Oryza sativa Os07g0196200 Os07g0196200 protein

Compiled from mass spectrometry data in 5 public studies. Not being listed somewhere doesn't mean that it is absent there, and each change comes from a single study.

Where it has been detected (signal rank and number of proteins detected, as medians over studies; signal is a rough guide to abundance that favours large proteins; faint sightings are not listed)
  leaf	#1300 of 6200 (3 studies, 270 to 1700)
  seedling	#2100 of 4200 (1 study)
  shoot (Oryza sativa with Rhizoctonia solani)	#2400 of 4300 (1 study)
  shoot	#2600 of 4300 (1 study)